== HNRNPA0, Heterogeneous nuclear ribonucleoprotein A0 in Chlorocebus sabaeus ==

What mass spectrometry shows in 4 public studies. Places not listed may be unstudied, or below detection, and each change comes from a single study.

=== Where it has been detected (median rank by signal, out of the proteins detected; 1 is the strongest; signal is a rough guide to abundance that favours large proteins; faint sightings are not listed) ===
- COS-7 cells — no. 390 of 7900 (1 study)
- Vero E6 cells — no. 2200 of 6100 (1 study)
- Vero E6 cells (Chlorocebus sabaeus with Severe acute respiratory syndrome coronavirus 2) — no. 2200 of 4400 (3 studies, 740 to 2700)